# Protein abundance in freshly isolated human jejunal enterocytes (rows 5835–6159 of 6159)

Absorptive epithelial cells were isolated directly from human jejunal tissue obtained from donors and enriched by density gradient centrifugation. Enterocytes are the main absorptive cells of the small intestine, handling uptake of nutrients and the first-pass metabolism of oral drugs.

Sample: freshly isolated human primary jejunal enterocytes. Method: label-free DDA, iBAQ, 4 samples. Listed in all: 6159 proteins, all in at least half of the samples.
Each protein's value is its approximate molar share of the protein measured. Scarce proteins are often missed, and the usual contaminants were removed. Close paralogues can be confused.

| Rank | Gene | Name | Share (ppm) |
| --- | --- | --- | --- |
| 5835 | KNOP1 | Lysine-rich nucleolar protein 1 | 0.33 |
| 5836 | NVL | Nuclear valosin-containing protein-like | 0.33 |
| 5837 | CHAF1A | Chromatin assembly factor 1 subunit A | 0.33 |
| 5838 | RETREG1 | Reticulophagy regulator 1 | 0.33 |
| 5839 | PLD2 | Phospholipase D2 | 0.33 |
| 5840 | PCF11 | Pre-mRNA cleavage complex 2 protein Pcf11 | 0.33 |
| 5841 | Slu7 | Pre-mRNA-splicing factor SLU7 | 0.33 |
| 5842 | OTUD4 | OTU domain-containing protein 4 | 0.33 |
| 5843 | C17orf78 | Uncharacterized protein C17orf78 | 0.33 |
| 5844 | Nsa2 | Ribosome biogenesis protein NSA2 homolog | 0.33 |
| 5845 | SPECC1L | Cytospin-A | 0.32 |
| 5846 | C4A | Complement C4-A | 0.32 |
| 5847 | NFAT5 | Nuclear factor of activated T-cells 5 | 0.32 |
| 5848 | WDR70 | WD repeat-containing protein 70 | 0.32 |
| 5849 | ANKRD52 | Serine/threonine-protein phosphatase 6 regulatory ankyrin repeat subunit C | 0.32 |
| 5850 | PGM5 | Phosphoglucomutase-like protein 5 | 0.32 |
| 5851 | SEC14L1 | SEC14-like protein 1 | 0.32 |
| 5852 | AKAP13 | A-kinase anchor protein 13 | 0.32 |
| 5853 | ARMC6 | Armadillo repeat-containing protein 6 | 0.32 |
| 5854 | POP1 | Ribonucleases P/MRP protein subunit POP1 | 0.32 |
| 5855 | PAK1IP1 | p21-activated protein kinase-interacting protein 1 | 0.32 |
| 5856 | POLR1B | DNA-directed RNA polymerase I subunit RPA2 | 0.31 |
| 5857 | ELMO1 | Engulfment and cell motility protein 1 | 0.31 |
| 5858 | SGF29 | SAGA-associated factor 29 | 0.31 |
| 5859 | SAAL1 | Protein SAAL1 | 0.31 |
| 5860 | DOCK9 | Dedicator of cytokinesis protein 9 | 0.31 |
| 5861 | BLTP2 | Bridge-like lipid transfer protein family member 2 | 0.31 |
| 5862 | FABP4 | Fatty acid-binding protein, adipocyte | 0.31 |
| 5863 | DAG1 | Dystroglycan 1 | 0.31 |
| 5864 | FOXK1 | Forkhead box protein K1 | 0.3 |
| 5865 | INTS6 | Integrator complex subunit 6 | 0.3 |
| 5866 | APP | Amyloid-beta precursor protein | 0.3 |
| 5867 | SMARCC1 | SWI/SNF complex subunit SMARCC1 | 0.3 |
| 5868 | Rbm15b | Putative RNA-binding protein 15B | 0.3 |
| 5869 | TGFBRAP1 | Transforming growth factor-beta receptor-associated protein 1 | 0.3 |
| 5870 | AMBRA1 | Activating molecule in BECN1-regulated autophagy protein 1 | 0.3 |
| 5871 | NGRN | Neugrin | 0.3 |
| 5872 | Ark2n | Protein ARK2N | 0.3 |
| 5873 | POLR3F | DNA-directed RNA polymerase III subunit RPC6 | 0.29 |
| 5874 | JAK1 | Tyrosine-protein kinase JAK1 | 0.29 |
| 5875 | PIK3CD | Phosphatidylinositol 4,5-bisphosphate 3-kinase catalytic subunit delta isoform | 0.29 |
| 5876 | MTHFD1L | Monofunctional C1-tetrahydrofolate synthase, mitochondrial | 0.29 |
| 5877 | PUM2 | Pumilio homolog 2 | 0.29 |
| 5878 | ANLN | Anillin | 0.29 |
| 5879 | UTP4 | U3 small nucleolar RNA-associated protein 4 homolog | 0.29 |
| 5880 | CASC3 | Protein CASC3 | 0.29 |
| 5881 | ANKRD22 | Ankyrin repeat domain-containing protein 22 | 0.29 |
| 5882 | PLSCR3 | Phospholipid scramblase 3 | 0.28 |
| 5883 | UGCG | Ceramide glucosyltransferase | 0.28 |
| 5884 | RANBP6 | Ran-binding protein 6 | 0.28 |
| 5885 | AGRN | Agrin | 0.28 |
| 5886 | FBXL18 | F-box/LRR-repeat protein 18 | 0.28 |
| 5887 | NSMCE3 | Non-structural maintenance of chromosomes element 3 homolog | 0.28 |
| 5888 | ZMYND8 | MYND-type zinc finger-containing chromatin reader ZMYND8 | 0.28 |
| 5889 | NLN | Neurolysin, mitochondrial | 0.28 |
| 5890 | IGSF3 | Immunoglobulin superfamily member 3 | 0.28 |
| 5891 | TAF7 | Transcription initiation factor TFIID subunit 7 | 0.28 |
| 5892 | PSME4 | Proteasome activator complex subunit 4 | 0.28 |
| 5893 | Dnm3 | Dynamin-3 | 0.27 |
| 5894 | NOA1 | Nitric oxide-associated protein 1 | 0.27 |
| 5895 | TASOR | Protein TASOR | 0.27 |
| 5896 | RREB1 | Ras-responsive element-binding protein 1 | 0.27 |
| 5897 | TRIT1 | tRNA dimethylallyltransferase | 0.27 |
| 5898 | ANAPC4 | Anaphase-promoting complex subunit 4 | 0.27 |
| 5899 | YTHDF1 | YTH domain-containing family protein 1 | 0.26 |
| 5900 | TENT4B | Terminal nucleotidyltransferase 4B | 0.26 |
| 5901 | Dab2 | Disabled homolog 2 | 0.26 |
| 5902 | APOL3 | Apolipoprotein L3 | 0.26 |
| 5903 | BRF1 | Transcription factor IIIB 90 kDa subunit | 0.26 |
| 5904 | SUZ12 | Polycomb protein SUZ12 | 0.26 |
| 5905 | CDAN1 | Codanin-1 | 0.26 |
| 5906 | FAM135A | Protein FAM135A | 0.26 |
| 5907 | CD38 | ADP-ribosyl cyclase/cyclic ADP-ribose hydrolase 1 | 0.25 |
| 5908 | ITGAE | Integrin alpha-E | 0.25 |
| 5909 | PIK3C2B | Phosphatidylinositol 4-phosphate 3-kinase C2 domain-containing subunit beta | 0.25 |
| 5910 | TYK2 | Non-receptor tyrosine-protein kinase TYK2 | 0.25 |
| 5911 | TOE1 | Target of EGR1 protein 1 | 0.25 |
| 5912 | RUNDC1 | RUN domain-containing protein 1 | 0.25 |
| 5913 | MARK3 | MAP/microtubule affinity-regulating kinase 3 | 0.24 |
| 5914 | SH3PXD2B | SH3 and PX domain-containing protein 2B | 0.24 |
| 5915 | BCL2L14 | Apoptosis facilitator Bcl-2-like protein 14 | 0.24 |
| 5916 | USP25 | Ubiquitin carboxyl-terminal hydrolase 25 | 0.24 |
| 5917 | CUL9 | Cullin-9 | 0.24 |
| 5918 | RPUSD2 | Pseudouridylate synthase RPUSD2 | 0.23 |
| 5919 | GBP3 | Guanylate-binding protein 3 | 0.23 |
| 5920 | PTDSS2 | Phosphatidylserine synthase 2 | 0.23 |
| 5921 | ELP5 | Elongator complex protein 5 | 0.23 |
| 5922 | IRAK1 | Interleukin-1 receptor-associated kinase 1 | 0.23 |
| 5923 | MYH10 | Myosin-10 | 0.23 |
| 5924 | DDB2 | DNA damage-binding protein 2 | 0.23 |
| 5925 | AP4B1 | AP-4 complex subunit beta-1 | 0.23 |
| 5926 | TTC27 | Tetratricopeptide repeat protein 27 | 0.23 |
| 5927 | CHM | Rab proteins geranylgeranyltransferase component A 1 | 0.23 |
| 5928 | RIOX2 | Ribosomal oxygenase 2 | 0.22 |
| 5929 | MIGA1 | Mitoguardin 1 | 0.22 |
| 5930 | ATAD3B | ATPase family AAA domain-containing protein 3B | 0.22 |
| 5931 | BRD3 | Bromodomain-containing protein 3 | 0.22 |
| 5932 | SDE2 | Splicing regulator SDE2 | 0.22 |
| 5933 | HVCN1 | Voltage-gated hydrogen channel 1 | 0.22 |
| 5934 | TBC1D24 | TBC1 domain family member 24 | 0.22 |
| 5935 | GEMIN5 | Gem-associated protein 5 | 0.22 |
| 5936 | DDX49 | Probable ATP-dependent RNA helicase DDX49 | 0.22 |
| 5937 | DDX20 | Probable ATP-dependent RNA helicase DDX20 | 0.22 |
| 5938 | SEL1L3 | Protein sel-1 homolog 3 | 0.22 |
| 5939 | NEK3 | Serine/threonine-protein kinase Nek3 | 0.22 |
| 5940 | WDR3 | WD repeat-containing protein 3 | 0.21 |
| 5941 | RRM1 | Ribonucleoside-diphosphate reductase large subunit | 0.21 |
| 5942 | POLR3A | DNA-directed RNA polymerase III subunit RPC1 | 0.21 |
| 5943 | MAP3K4 | Mitogen-activated protein kinase kinase kinase 4 | 0.21 |
| 5944 | ADCY9 | Adenylate cyclase type 9 | 0.21 |
| 5945 | ELP6 | Elongator complex protein 6 | 0.21 |
| 5946 | VRK2 | Serine/threonine-protein kinase VRK2 | 0.21 |
| 5947 | MDC1 | Mediator of DNA damage checkpoint protein 1 | 0.21 |
| 5948 | REPIN1 | DNA-binding protein REPIN1 | 0.2 |
| 5949 | PBX2 | Pre-B-cell leukemia transcription factor 2 | 0.2 |
| 5950 | KIF3A | Kinesin-like protein KIF3A | 0.2 |
| 5951 | PRAG1 | Inactive tyrosine-protein kinase PRAG1 | 0.2 |
| 5952 | DMXL1 | DmX-like protein 1 | 0.2 |
| 5953 | BASP1 | Brain acid soluble protein 1 | 0.2 |
| 5954 | WDR75 | WD repeat-containing protein 75 | 0.2 |
| 5955 | MDN1 | Midasin | 0.2 |
| 5956 | MCMBP | Mini-chromosome maintenance complex-binding protein | 0.2 |
| 5957 | SOAT1 | Sterol O-acyltransferase 1 | 0.2 |
| 5958 | GNPTAB | N-acetylglucosamine-1-phosphotransferase subunits alpha/beta | 0.2 |
| 5959 | LARP1B | La-related protein 1B | 0.2 |
| 5960 | Ano1 | Anoctamin-1 | 0.19 |
| 5961 | PDE8A | High affinity cAMP-specific and IBMX-insensitive 3',5'-cyclic phosphodiesterase 8A | 0.19 |
| 5962 | SLC12A6 | Solute carrier family 12 member 6 | 0.19 |
| 5963 | ENPP1 | Ectonucleotide pyrophosphatase/phosphodiesterase family member 1 | 0.19 |
| 5964 | MORC2 | ATPase MORC2 | 0.19 |
| 5965 | MTSS2 | Protein MTSS 2 | 0.19 |
| 5966 | ZKSCAN1 | Zinc finger protein with KRAB and SCAN domains 1 | 0.19 |
| 5967 | TMEM39B | Transmembrane protein 39B | 0.19 |
| 5968 | SETDB1 | Histone-lysine N-methyltransferase SETDB1 | 0.19 |
| 5969 | RBM19 | Probable RNA-binding protein 19 | 0.18 |
| 5970 | UTRN | Utrophin | 0.18 |
| 5971 | TRMT10A | tRNA methyltransferase 10 homolog A | 0.18 |
| 5972 | KDM6A | Lysine-specific demethylase 6A | 0.18 |
| 5973 | TRMT6 | tRNA (adenine(58)-N(1))-methyltransferase non-catalytic subunit TRM6 | 0.18 |
| 5974 | PACS2 | Phosphofurin acidic cluster sorting protein 2 | 0.18 |
| 5975 | ATF2 | Cyclic AMP-dependent transcription factor ATF-2 | 0.18 |
| 5976 | RPF1 | Ribosome production factor 1 | 0.18 |
| 5977 | DPY19L1 | Protein C-mannosyl-transferase DPY19L1 | 0.18 |
| 5978 | TADA2B | Transcriptional adapter 2-beta | 0.18 |
| 5979 | PREPL | Prolyl endopeptidase-like | 0.18 |
| 5980 | ATP11B | Phospholipid-transporting ATPase IF | 0.18 |
| 5981 | PLXNB1 | Plexin-B1 | 0.18 |
| 5982 | PPHLN1 | Periphilin-1 | 0.18 |
| 5983 | RPP25 | Ribonuclease P protein subunit p25 | 0.18 |
| 5984 | MADD | MAP kinase-activating death domain protein | 0.18 |
| 5985 | TYW1/TYW1B | S-adenosyl-L-methionine-dependent tRNA 4-demethylwyosine synthase TYW1 | 0.18 |
| 5986 | DMXL2 | DmX-like protein 2 | 0.18 |
| 5987 | ATG2B | Autophagy-related protein 2 homolog B | 0.17 |
| 5988 | MORC3 | MORC family CW-type zinc finger protein 3 | 0.17 |
| 5989 | BAZ1A | Bromodomain adjacent to zinc finger domain protein 1A | 0.17 |
| 5990 | ZFPM1 | Zinc finger protein ZFPM1 | 0.17 |
| 5991 | DEPDC5 | GATOR1 complex protein DEPDC5 | 0.17 |
| 5992 | NRDE2 | Nuclear exosome regulator NRDE2 | 0.17 |
| 5993 | SPG11 | Spatacsin | 0.17 |
| 5994 | KIF23 | Kinesin-like protein KIF23 | 0.17 |
| 5995 | TXLNG | Gamma-taxilin | 0.17 |
| 5996 | POM121 | Nuclear envelope pore membrane protein POM 121 | 0.17 |
| 5997 | Nab2 | NGFI-A-binding protein 2 | 0.16 |
| 5998 | RPUSD4 | Pseudouridylate synthase RPUSD4, mitochondrial | 0.16 |
| 5999 | SRBD1 | S1 RNA-binding domain-containing protein 1 | 0.16 |
| 6000 | SMC5 | Structural maintenance of chromosomes protein 5 | 0.16 |
| 6001 | SNX19 | Sorting nexin-19 | 0.16 |
| 6002 | MTMR6 | Phosphatidylinositol-3,5-bisphosphate 3-phosphatase MTMR6 | 0.15 |
| 6003 | TSEN34 | tRNA-splicing endonuclease subunit Sen34 | 0.15 |
| 6004 | LFNG | Beta-1,3-N-acetylglucosaminyltransferase lunatic fringe | 0.15 |
| 6005 | KIDINS220 | Kinase D-interacting substrate of 220 kDa | 0.15 |
| 6006 | PHF14 | PHD finger protein 14 | 0.15 |
| 6007 | LIPH | Lipase member H | 0.15 |
| 6008 | CNNM4 | Metal transporter CNNM4 | 0.15 |
| 6009 | C8A | Complement component C8 alpha chain | 0.15 |
| 6010 | CHD3 | Chromodomain-helicase-DNA-binding protein 3 | 0.15 |
| 6011 | SFI1 | Protein SFI1 homolog | 0.15 |
| 6012 | SNX33 | Sorting nexin-33 | 0.15 |
| 6013 | TUT7 | Terminal uridylyltransferase 7 | 0.15 |
| 6014 | ORC2 | Origin recognition complex subunit 2 | 0.14 |
| 6015 | PLIN2 | Perilipin-2 | 0.14 |
| 6016 | PLCD1 | 1-phosphatidylinositol 4,5-bisphosphate phosphodiesterase delta-1 | 0.14 |
| 6017 | BYSL | Bystin | 0.14 |
| 6018 | UTP20 | Small subunit processome component 20 homolog | 0.14 |
| 6019 | ALS2 | Alsin | 0.14 |
| 6020 | ETV3 | ETS translocation variant 3 | 0.14 |
| 6021 | RFX1 | MHC class II regulatory factor RFX1 | 0.13 |
| 6022 | NSRP1 | Nuclear speckle splicing regulatory protein 1 | 0.13 |
| 6023 | MICAL3 | [F-actin]-monooxygenase MICAL3 | 0.13 |
| 6024 | UHRF1 | E3 ubiquitin-protein ligase UHRF1 | 0.13 |
| 6025 | ATAT1 | Alpha-tubulin N-acetyltransferase 1 | 0.13 |
| 6026 | DIS3L | DIS3-like exonuclease 1 | 0.13 |
| 6027 | URB1 | Nucleolar pre-ribosomal-associated protein 1 | 0.13 |
| 6028 | SGSM3 | Small G protein signaling modulator 3 | 0.13 |
| 6029 | DMD | Dystrophin | 0.12 |
| 6030 | SLC26A3 | Chloride anion exchanger | 0.12 |
| 6031 | IQGAP3 | Ras GTPase-activating-like protein IQGAP3 | 0.12 |
| 6032 | ARHGEF6 | Rho guanine nucleotide exchange factor 6 | 0.12 |
| 6033 | RIN2 | Ras and Rab interactor 2 | 0.12 |
| 6034 | RIN3 | Ras and Rab interactor 3 | 0.12 |
| 6035 | UTP11 | Probable U3 small nucleolar RNA-associated protein 11 | 0.12 |
| 6036 | GLE1 | mRNA export factor GLE1 | 0.12 |
| 6037 | ATF7IP | Activating transcription factor 7-interacting protein 1 | 0.12 |
| 6038 | SRCAP | Helicase SRCAP | 0.12 |
| 6039 | USP34 | Ubiquitin carboxyl-terminal hydrolase 34 | 0.12 |
| 6040 | ERC1 | ELKS/Rab6-interacting/CAST family member 1 | 0.12 |
| 6041 | RICTOR | Rapamycin-insensitive companion of mTOR | 0.11 |
| 6042 | USP16 | Ubiquitin carboxyl-terminal hydrolase 16 | 0.11 |
| 6043 | UBR3 | E3 ubiquitin-protein ligase UBR3 | 0.11 |
| 6044 | NOP14 | Nucleolar protein 14 | 0.11 |
| 6045 | COL12A1 | Collagen alpha-1(XII) chain | 0.11 |
| 6046 | CIC | Protein capicua homolog | 0.11 |
| 6047 | Pik3ca | Phosphatidylinositol 4,5-bisphosphate 3-kinase catalytic subunit alpha isoform | 0.11 |
| 6048 | KLF13 | Krueppel-like factor 13 | 0.11 |
| 6049 | CADPS | Calcium-dependent secretion activator 1 | 0.11 |
| 6050 | AKAP17A | A-kinase anchor protein 17A | 0.11 |
| 6051 | METTL13 | eEF1A lysine and N-terminal methyltransferase | 0.11 |
| 6052 | FANCD2 | Fanconi anemia group D2 protein | 0.11 |
| 6053 | FILIP1L | Filamin A-interacting protein 1-like | 0.11 |
| 6054 | B3GALT6 | Beta-1,3-galactosyltransferase 6 | 0.11 |
| 6055 | NAA16 | N-alpha-acetyltransferase 16, NatA auxiliary subunit | 0.11 |
| 6056 | TOP2A | DNA topoisomerase 2-alpha | 0.11 |
| 6057 | TCF20 | Transcription factor 20 | 0.11 |
| 6058 | SREBF1 | Sterol regulatory element-binding protein 1 | 0.11 |
| 6059 | CUL7 | Cullin-7 | 0.11 |
| 6060 | TECPR1 | Tectonin beta-propeller repeat-containing protein 1 | 0.1 |
| 6061 | RFC1 | Replication factor C subunit 1 | 0.1 |
| 6062 | NCF2 | Neutrophil cytosol factor 2 | 0.1 |
| 6063 | TUBGCP5 | Gamma-tubulin complex component 5 | 0.1 |
| 6064 | TAF1L | Transcription initiation factor TFIID subunit 1-like | 0.1 |
| 6065 | APC | Adenomatous polyposis coli protein | 0.1 |
| 6066 | SMARCD1 | SWI/SNF-related matrix-associated actin-dependent regulator of chromatin subfamily D member 1 | 0.1 |
| 6067 | MALT1 | Mucosa-associated lymphoid tissue lymphoma translocation protein 1 | 0.1 |
| 6068 | PPAN | Suppressor of SWI4 1 homolog | 0.099 |
| 6069 | PGM2L1 | Glucose 1,6-bisphosphate synthase | 0.098 |
| 6070 | MBP | Myelin basic protein | 0.098 |
| 6071 | BTN2A1 | Butyrophilin subfamily 2 member A1 | 0.098 |
| 6072 | SAMD9L | Sterile alpha motif domain-containing protein 9-like | 0.098 |
| 6073 | LRRC66 | Leucine-rich repeat-containing protein 66 | 0.097 |
| 6074 | CMTR2 | Cap-specific mRNA (nucleoside-2'-O-)-methyltransferase 2 | 0.097 |
| 6075 | PIGQ | Phosphatidylinositol N-acetylglucosaminyltransferase subunit Q | 0.096 |
| 6076 | ADAM17 | Disintegrin and metalloproteinase domain-containing protein 17 | 0.095 |
| 6077 | USP28 | Ubiquitin carboxyl-terminal hydrolase 28 | 0.094 |
| 6078 | C9 | Complement component C9 | 0.091 |
| 6079 | SUGP2 | SURP and G-patch domain-containing protein 2 | 0.091 |
| 6080 | Prdm10 | PR domain zinc finger protein 10 | 0.09 |
| 6081 | SPTA1 | Spectrin alpha chain, erythrocytic 1 | 0.09 |
| 6082 | TUT1 | Speckle targeted PIP5K1A-regulated poly(A) polymerase | 0.089 |
| 6083 | CFH | Complement factor H | 0.088 |
| 6084 | CEP350 | Centrosome-associated protein 350 | 0.088 |
| 6085 | DENND6A | Protein DENND6A | 0.087 |
| 6086 | SOX9 | Transcription factor SOX-9 | 0.085 |
| 6087 | ZNFX1 | NFX1-type zinc finger-containing protein 1 | 0.082 |
| 6088 | FER1L6 | Fer-1-like protein 6 | 0.08 |
| 6089 | GSTCD | Glutathione S-transferase C-terminal domain-containing protein | 0.078 |
| 6090 | ZMYM2 | Zinc finger MYM-type protein 2 | 0.076 |
| 6091 | C7orf25 | UPF0415 protein C7orf25 | 0.075 |
| 6092 | PTPRK | Receptor-type tyrosine-protein phosphatase kappa | 0.074 |
| 6093 | ZFAND1 | AN1-type zinc finger protein 1 | 0.073 |
| 6094 | FOXA1/FOXA3 | Hepatocyte nuclear factor 3-alpha | 0.073 |
| 6095 | ANKRD11 | Ankyrin repeat domain-containing protein 11 | 0.072 |
| 6096 | CEMIP | Cell migration-inducing and hyaluronan-binding protein | 0.071 |
| 6097 | NEDD9 | Enhancer of filamentation 1 | 0.071 |
| 6098 | KDM5C | Lysine-specific demethylase 5C | 0.069 |
| 6099 | PNISR | Arginine/serine-rich protein PNISR | 0.068 |
| 6100 | PCNT | Pericentrin | 0.066 |
| 6101 | MYCBP2 | E3 ubiquitin-protein ligase MYCBP2 | 0.065 |
| 6102 | TSC2 | Tuberin | 0.065 |
| 6103 | POLR3B | DNA-directed RNA polymerase III subunit RPC2 | 0.064 |
| 6104 | NFRKB | Nuclear factor related to kappa-B-binding protein | 0.063 |
| 6105 | MAP2K7 | Dual specificity mitogen-activated protein kinase kinase 7 | 0.062 |
| 6106 | BRD1 | Bromodomain-containing protein 1 | 0.062 |
| 6107 | WIZ | Protein Wiz | 0.061 |
| 6108 | IFRD1 | Interferon-related developmental regulator 1 | 0.059 |
| 6109 | BOD1L1 | Biorientation of chromosomes in cell division protein 1-like 1 | 0.058 |
| 6110 | VMA22 | Vacuolar ATPase assembly protein VMA22 | 0.057 |
| 6111 | TRUB1 | Pseudouridylate synthase TRUB1 | 0.057 |
| 6112 | BLNK | B-cell linker protein | 0.056 |
| 6113 | FAM117B | Protein FAM117B | 0.055 |
| 6114 | SNTB1 | Beta-1-syntrophin | 0.054 |
| 6115 | SOX13 | Transcription factor SOX-13 | 0.053 |
| 6116 | RPF2 | Ribosome production factor 2 homolog | 0.053 |
| 6117 | ALPK1 | Alpha-protein kinase 1 | 0.051 |
| 6118 | SETX | Probable helicase senataxin | 0.048 |
| 6119 | ITGA1 | Integrin alpha-1 | 0.047 |
| 6120 | DNMBP | Dynamin-binding protein | 0.047 |
| 6121 | SRGAP2 | SLIT-ROBO Rho GTPase-activating protein 2 | 0.046 |
| 6122 | MKI67 | Proliferation marker protein Ki-67 | 0.046 |
| 6123 | IBTK | Inhibitor of Bruton tyrosine kinase | 0.045 |
| 6124 | STAMBPL1 | AMSH-like protease | 0.042 |
| 6125 | ELL | RNA polymerase II elongation factor ELL | 0.042 |
| 6126 | HIP1 | Huntingtin-interacting protein 1 | 0.042 |
| 6127 | MICALL1 | MICAL-like protein 1 | 0.04 |
| 6128 | MBLAC2 | Acyl-coenzyme A thioesterase MBLAC2 | 0.039 |
| 6129 | TARBP1 | tRNA (guanosine(18)-2'-O)-methyltransferase TARBP1 | 0.039 |
| 6130 | TBC1D30 | TBC1 domain family member 30 | 0.039 |
| 6131 | CLSTN1 | Calsyntenin-1 | 0.037 |
| 6132 | RNF214 | RING finger protein 214 | 0.037 |
| 6133 | VEZT | Vezatin | 0.037 |
| 6134 | UCKL1 | Uridine-cytidine kinase-like 1 | 0.036 |
| 6135 | FNDC3B | Fibronectin type III domain-containing protein 3B | 0.033 |
| 6136 | NT5DC3 | 5'-nucleotidase domain-containing protein 3 | 0.033 |
| 6137 | PREX1 | Phosphatidylinositol 3,4,5-trisphosphate-dependent Rac exchanger 1 protein | 0.032 |
| 6138 | SH3RF2 | E3 ubiquitin-protein ligase SH3RF2 | 0.031 |
| 6139 | ABCC5 | ATP-binding cassette sub-family C member 5 | 0.031 |
| 6140 | MED13 | Mediator of RNA polymerase II transcription subunit 13 | 0.03 |
| 6141 | HERC1 | Probable E3 ubiquitin-protein ligase HERC1 | 0.03 |
| 6142 | CAPN9 | Calpain-9 | 0.03 |
| 6143 | MICAL2 | [F-actin]-monooxygenase MICAL2 | 0.029 |
| 6144 | ATRX | Transcriptional regulator ATRX | 0.024 |
| 6145 | Garem1 | GRB2-associated and regulator of MAPK protein | 0.024 |
| 6146 | ARHGAP21 | Rho GTPase-activating protein 21 | 0.024 |
| 6147 | Taf2 | Transcription initiation factor TFIID subunit 2 | 0.022 |
| 6148 | NCOR2 | Nuclear receptor corepressor 2 | 0.02 |
| 6149 | F9 | Coagulation factor IX | 0.019 |
| 6150 | Wwp2 | NEDD4-like E3 ubiquitin-protein ligase WWP2 | 0.019 |
| 6151 | TRIO | Triple functional domain protein | 0.019 |
| 6152 | ZFC3H1 | Zinc finger C3H1 domain-containing protein | 0.018 |
| 6153 | DTX2 | Probable E3 ubiquitin-protein ligase DTX2 | 0.017 |
| 6154 | CIZ1 | Cip1-interacting zinc finger protein | 0.015 |
| 6155 | TMEM131 | Transmembrane protein 131 | 0.012 |
| 6156 | SQLE | Squalene monooxygenase | 0.012 |
| 6157 | GMPR | GMP reductase 1 | 0.012 |
| 6158 | PMS2 | Mismatch repair endonuclease PMS2 | 0.011 |
| 6159 | DOCK10 | Dedicator of cytokinesis protein 10 | 0.0054 |